## TG 16:1_18:1_8:0

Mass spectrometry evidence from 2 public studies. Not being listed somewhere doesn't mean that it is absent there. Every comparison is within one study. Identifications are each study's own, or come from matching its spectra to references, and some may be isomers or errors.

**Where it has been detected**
- blood plasma (Homo sapiens)	1 study
- inguinal adipose tissue (Mus musculus)	1 study
- perigonadal adipose tissue (Mus musculus)	1 study